## Pseudomonas putida dppF (ABC-type dipeptide transporter) [Q88PH2]

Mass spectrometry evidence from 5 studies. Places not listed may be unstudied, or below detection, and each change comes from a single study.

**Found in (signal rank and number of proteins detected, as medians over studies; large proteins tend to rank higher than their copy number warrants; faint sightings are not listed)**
- cultured cells [no. 1300 of 2100 (5 studies, 1100 to 1800)]

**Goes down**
- engineered Pseudomonas putida KT2440 strain grown in M9 minimal medium | p-coumarate added to D-alanine and L-malate vs D-alanine and L-malate alone | 1.6x (n=3)
- Pseudomonas putida KT2440 strain HGL0500 cultured in M9 glucose medium | isoprenol vs no isoprenol | 3.2x (n=3)
- Pseudomonas putida KT2440 engineered strain 2595 | 48 h vs 8 h in deepwell plates | 1.9x (n=3)